Title: Mus musculus Gpatch8 (G patch domain-containing protein 8)

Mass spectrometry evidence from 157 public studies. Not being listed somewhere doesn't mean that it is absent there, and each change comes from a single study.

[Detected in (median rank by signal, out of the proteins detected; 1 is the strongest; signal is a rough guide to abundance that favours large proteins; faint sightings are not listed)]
* ML-1 cells  #1200 of 7000 (1 study)
* pancreas  #1700 of 7900 (1 study)
* lymph node T cells  #1800 of 7000 (1 study)
* E0771 cells  #1700 of 6000 (1 study)
* induced regulatory T cells  #1500 of 3800 (1 study)
* colon epithelial cells  #2100 of 7300 (2 studies, 1700 to 2500)
* B cells  #1900 of 6000 (3 studies, 500 to 3300)
* KP-1 cells  #1600 of 3600 (1 study)
* IMG microglial cells  #2400 of 7700 (2 studies, 1500 to 3300)
* intestinal crypts  #1800 of 4100 (1 study)
* Th2 cells  #2400 of 7200 (2 studies, 1800 to 3000)
* colon epithelium (Mus musculus with Citrobacter rodentium)  #2300 of 6300 (1 study)
* blood progenitor cells  #2800 of 8300 (1 study)
* spinal cord neural stem cells  #2300 of 5400 (1 study)
* posterior presomitic mesoderm  #2800 of 7400 (1 study)
* embryo head  #2800 of 7400 (1 study)
* Th17 cells  #2600 of 6000 (1 study)
* LLC cells  #2500 of 5500 (1 study)
* B16-F10 cells  #2900 of 7400 (1 study)
* anterior presomitic mesoderm  #3000 of 7500 (1 study)
* KPK cells  #2100 of 3700 (1 study)
* gastruloids  #2500 of 5000 (1 study)
* T cells  #2900 of 6800 (2 studies, 2000 to 3800)
* tenocytes  #2700 of 6200 (1 study)
* CD4+ T cells  #3000 of 7100 (5 studies, 1900 to 4100)
* naive CD8+ T cells  #2400 of 4700 (2 studies, 2200 to 2700)
* retina  #2800 of 6100 (2 studies, 1800 to 3700)
* mast cells  #2900 of 6600 (1 study)
* MH22a cells  #2900 of 6300 (1 study)
* somites  #3200 of 7500 (1 study)
* cortical neurons  #2700 of 5500 (3 studies, 2200 to 3500)
* preMegE bone marrow progenitors  #2400 of 4200 (1 study)
* activated CD4+ T cells  #2600 of 4800 (1 study)
* pluripotent stem cells  #3200 of 7000 (1 study)
* B16 cells  #2800 of 5600 (1 study)
* embryonic fibroblasts  #3100 of 6800 (10 studies, middle half 2300 to 4500)
* preCFU-E bone marrow progenitors  #2500 of 4400 (1 study)
* liver  #3000 of 6100 (10 studies, middle half 2400 to 4500)
* activated splenocytes  #2800 of 5000 (1 study)
* spleen B cells  #3100 of 5900 (2 studies, 2700 to 3600)
* bone marrow inflammatory monocytes  #3300 of 6700 (1 study)
* striatum  #3800 of 8800 (1 study)
* activated B cells  #3600 of 7800 (2 studies, 3400 to 3900)
* ovary  #3700 of 7900 (1 study)
* microglia  #3500 of 7000 (5 studies, 2800 to 5100)
* MutuDC cells  #3300 of 6400 (1 study)
* mIMCD-3 cells  #3000 of 5100 (2 studies, 2900 to 3100)
* spinal cord stem cell cultures  #3000 of 4900 (1 study)
* natural killer cells  #2900 of 4600 (1 study)
* head  #3300 of 5800 (1 study)
* GT1-7 cells  #2800 of 4200 (1 study)
* forebrain  #3800 of 7600 (1 study)
* peritoneal exudate cells  #3000 of 4700 (1 study)
* kidney  #4000 of 8200 (2 studies, 2900 to 5100)
* CD8+ T cells  #3600 of 6800 (9 studies, middle half 3100 to 4500)
* embryonic stem cells  #3400 of 5700 (12 studies, middle half 2700 to 3900)
* bone marrow-derived macrophages  #4000 of 8000 (2 studies, 2500 to 5500)
* spinal cord macrophages  #4100 of 8400 (1 study)
* bEnd.3 cells  #3400 of 5600 (1 study)
* astrocytes  #3600 of 6100 (1 study)
* immortalized bone marrow-derived macrophages  #3500 of 5700 (2 studies, 3000 to 4000)
* Ba/F3 cells  #3400 of 5300 (2 studies, 3300 to 3500)
* MEF cells  #3400 of 5100 (1 study)
* hepatocytes  #3800 of 6600 (3 studies, 2700 to 4000)
* LM3 cells  #3600 of 5800 (1 study)
* spermatogonia  #3700 of 5900 (2 studies, 2800 to 4500)
* small intestine  #3500 of 5200 (1 study)
* cytotoxic T cells  #4000 of 6700 (4 studies, 3900 to 4100)
* round spermatids  #4100 of 7000 (1 study)
* hepatoma cells  #4600 of 8600 (1 study)
* brain  #4800 of 9400 (3 studies, 3600 to 5500)
* embryo  #3800 of 5700 (1 study)
* RAW264.7 cells  #4000 of 6200 (1 study)
* AML cells  #3900 of 5600 (1 study)
* forearm bone  #4200 of 6400 (1 study)
* lung fibroblasts  #4500 of 7100 (1 study)
* pancreatic cancer cells  #4500 of 7100 (1 study)
* fibroblasts  #4800 of 7900 (1 study)
* spermatocytes  #4600 of 7000 (1 study)
* large intestine  #4700 of 7300 (1 study)
* thymus  #5000 of 8000 (1 study)
* testis  #5500 of 9600 (2 studies, 4100 to 7000)
* stomach  #4800 of 7100 (1 study)
* spleen  #5200 of 8100 (5 studies, 2800 to 5500)
* lung  #5200 of 8000 (2 studies, 4300 to 6200)
* cerebral cortex  #5600 of 8600 (1 study)
* primary neurons  #6200 of 9200 (1 study)
* kidney glomerulus  #6000 of 8800 (1 study)
* glomeruli  #6600 of 9700 (1 study)

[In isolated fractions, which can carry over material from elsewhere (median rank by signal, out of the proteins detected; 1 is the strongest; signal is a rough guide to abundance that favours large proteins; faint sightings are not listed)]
* forebrain excitatory neurons, nucleus  #270 of 2100 (1 study)
* embryonic fibroblasts, chromatin gradient fraction 2  #550 of 1900 (1 study)
* liver, pericentric heterochromatin  #630 of 2100 (1 study)
* brain, nucleus  #800 of 3100 (1 study)
* embryonic stem cells, chromatin  #1300 of 7900 (1 study)
* pluripotent stem cells, chromatin  #1200 of 5600 (1 study)

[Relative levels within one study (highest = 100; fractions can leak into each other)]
* microglia 100, BV-2 cells 20, cultured microglia 4

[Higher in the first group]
* Acly shRNA knockdown vs control, in mouse C3H10T1/2 cells: 1.9× (n=3)
* Pam3CSK4 priming then transfected lipid IVa vs untreated, in immortalized bone-marrow-derived macrophages from mice: 4.7× (n=3)
* wild-type Citrobacter rodentium infection vs uninfected, in intestinal epithelial cells isolated from the colon of mice: 1.4× (n=2)
* cold (5 °C) vs thermoneutral (30 °C), 3 weeks, in liver of male C57BL/6J mice: 1.5× (n=8)
* high-fat diet, L-NAME and chronic hypoxia vs standard chow diet, in right ventricle of adult mice: 1.7× (n=4)

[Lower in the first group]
* activated vs naive, in primary B cells from mouse lymph nodes: 2× (n=3)
* CYLD-deficient vs wild-type, day 3 of reprogramming, in mouse embryonic fibroblasts and early iPSC colonies during reprogramming with Yamanaka factors: 1.7× (n=3)
* CYLD-deficient vs wild-type, day 4 of reprogramming, in mouse embryonic fibroblasts and early iPSC colonies during reprogramming with Yamanaka factors: 1.6× (n=3)
* day 3 vs day 0 of reprogramming, CYLD-deficient, in mouse embryonic fibroblasts and early iPSC colonies during reprogramming with Yamanaka factors: 1.9× (n=3)
* 48 h vs 0 h, in mouse embryonic stem cell-derived gastruloids: 1.6× (n=3)
* 4 weeks vs 1 week of age, in kidney of C57BL/6J mice: 1.8× (n=10)
* Slc33a1 knockout with empty vector vs Slc33a1 cDNA add-back, in Slc33a1 knockout KPK mouse lung cancer cells: 1.4× (n=3)
* postnatal day 5 vs day 2, in oocytes isolated from mouse ovaries: 2.4× (n=6)
* 24 h 2D culture of primary hepatocytes vs whole liver, in primary hepatocytes isolated from liver of adult male C57BL/6NTac mice and 2D-cultured vs liver of adult male C57BL/6NTac mice: 2.2× (n=8)
* cold (5 °C) vs thermoneutral (30 °C), 3 weeks, in subcutaneous white adipose tissue of male C57BL/6J mice: 1.6× (n=5)

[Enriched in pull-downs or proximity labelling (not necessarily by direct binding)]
* biotin-labelled p300 proximity pull-down vs no-biotin control, in streptavidin pull-downs from mouse gastruloids expressing a p300 proximity-labelling fusion: 2.5× (n=3)
* TRF2 ChIP vs IgG ChIP, in ChIP pull-downs of crosslinked chromatin from mouse liver: quantified only in TRF2 ChIP (n=4)
* MCM2-TurboID pull-down vs control, in streptavidin pull-downs of biotinylated proteins from S-phase synchronized mouse NIH3T3 cells: quantified only in MCM2 (n=2)
* POLE3-TurboID pull-down vs control, in streptavidin pull-downs of biotinylated proteins from S-phase synchronized mouse NIH3T3 cells: quantified only in POLE3 (n=2)
* POLE4-TurboID pull-down vs control, in streptavidin pull-downs of biotinylated proteins from S-phase synchronized mouse NIH3T3 cells: quantified only in POLE4 (n=2)
* p3xFlag-HMGB1 pull-down vs non-tagged HMGB1 control, both LPS-treated, in anti-FLAG pull-downs from culture supernatant of mouse SIM-A9 microglial cells with doxycycline-induced HMGB1 expression: 2.6× (n=3)

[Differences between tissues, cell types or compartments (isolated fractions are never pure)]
* kidney vs brain, in Mus musculus: 1.5× higher (n=2)
* lung vs liver, ZT7, in Mus musculus nuclear extract: 2.6× lower (n=3)
* nucleus vs whole cell input, in mouse neural stem cells: 1.5× lower (n=4)

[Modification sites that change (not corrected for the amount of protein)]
* S1013 phosphorylation (A2A6A1): pilocarpine-induced status epilepticus vs mock treatment, both 4 h after, diazepam given to both, in hippocampus of adult male C57BL/6N mice: 1.3× higher (n=4)
* S1039 phosphorylation (A2A6A1): dexamethasone vs untreated, both insulin-stimulated, in mouse 3T3-L1 adipocytes differentiated in culture: 1.7× higher (n=4)
* S1039 phosphorylation (A2A6A1): dexamethasone vs untreated, both unstimulated, in mouse 3T3-L1 adipocytes differentiated in culture: 1.8× higher (n=4)
* S1039 phosphorylation (A2A6A1): TrkC D240A;D242A knock-in vs wild type, in cortex of 4-6 week-old mice: 1.5× lower (n=4)
* S1082 phosphorylation (A2A6A1): ruxolitinib and EPO vs EPO alone, wild-type JAK2, in mouse Ba/F3 pro-B cells expressing JAK2: 1.9× lower (n=4)
* S1179 phosphorylation (A2A6A1): dexamethasone vs untreated, both insulin-stimulated, in mouse 3T3-L1 adipocytes differentiated in culture: 1.5× higher (n=4)
* S1179 phosphorylation (A2A6A1): dexamethasone vs untreated, both unstimulated, in mouse 3T3-L1 adipocytes differentiated in culture: 1.7× higher (n=4)
* S1185 phosphorylation (A2A6A1): dexamethasone vs untreated, both insulin-stimulated, in mouse 3T3-L1 adipocytes differentiated in culture: 1.5× higher (n=4)
* S1185 phosphorylation (A2A6A1): dexamethasone vs untreated, both unstimulated, in mouse 3T3-L1 adipocytes differentiated in culture: 1.8× higher (n=4)
* S1206 phosphorylation (A2A6A1): ruxolitinib and EPO vs EPO alone, wild-type JAK2, in mouse Ba/F3 pro-B cells expressing JAK2: 2.2× higher (n=4)
* S1206 phosphorylation (A2A6A1): quizartinib (24 h) vs untreated, in mouse Ba/F3 cells expressing FLT3-ITD with the insertion in the juxtamembrane domain: 1.7× higher (n=4)
* S327 phosphorylation (A2A6A1): TrkC D240A;D242A knock-in vs wild type, in cortex of 4-6 week-old mice: 1.3× lower (n=4)
* S437 phosphorylation (A2A6A1): Ybx1 shRNA knockdown vs non-targeting shRNA, in mouse Ba/F3 pro-B cells expressing JAK2 V617F: 1.7× higher (n=4)
* S439 phosphorylation (A2A6A1): Ybx1 shRNA knockdown vs non-targeting shRNA, in mouse Ba/F3 pro-B cells expressing JAK2 V617F: 1.7× higher (n=4)
* S451 phosphorylation (A2A6A1): dexamethasone vs untreated, both insulin-stimulated, in mouse 3T3-L1 adipocytes differentiated in culture: 1.6× higher (n=4)
* S451 phosphorylation (A2A6A1): JAK2 V617F vs wild-type JAK2, both untreated, in mouse Ba/F3 pro-B cells expressing JAK2: 1.8× lower (n=4)
* S733 phosphorylation (A2A6A1): dexamethasone vs untreated, both insulin-stimulated, in mouse 3T3-L1 adipocytes differentiated in culture: 2.1× higher (n=4)
* S733 phosphorylation (A2A6A1): antimycin A vs untreated, both insulin-stimulated, in mouse 3T3-L1 adipocytes differentiated in culture: 2× higher (n=4)
* S735 phosphorylation (A2A6A1): dexamethasone vs untreated, both unstimulated, in mouse 3T3-L1 adipocytes differentiated in culture: 2.2× higher (n=4)
* S735 phosphorylation (A2A6A1): JAK2 V617F vs wild-type JAK2, both untreated, in mouse Ba/F3 pro-B cells expressing JAK2: 1.8× lower (n=4)
* S753 phosphorylation (A2A6A1): JAK2 V617F vs wild-type JAK2, both untreated, in mouse Ba/F3 pro-B cells expressing JAK2: 1.9× lower (n=4)
* S753 phosphorylation (A2A6A1): Ybx1 shRNA knockdown vs non-targeting shRNA, in mouse Ba/F3 pro-B cells expressing JAK2 V617F: quantified only in Ybx1 knockdown (n=4)
* S985 phosphorylation (A2A6A1): day 3 vs day 1 after plating, Erk1 R84H, in mouse NIH3T3 cell clones stably expressing human Erk1: 4.2× higher (n=3)